**Plasmodium falciparum GTPase-activating protein, putative (PF3D7_1114200) [Q8IIL9]**

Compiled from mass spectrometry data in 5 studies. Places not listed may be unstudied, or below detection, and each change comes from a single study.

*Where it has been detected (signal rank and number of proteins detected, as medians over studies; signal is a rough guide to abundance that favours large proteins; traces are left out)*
cultured cells (Plasmodium falciparum with Homo sapiens)	no. 800 of 2500 (1 study)
asexual blood stage (Plasmodium falciparum with Homo sapiens)	no. 1300 of 5900 (1 study)
cultured cells	no. 1100 of 3800 (2 studies)
gametocytes	no. 1900 of 4300 (1 study)
stage V gametocytes	no. 1500 of 2300 (1 study)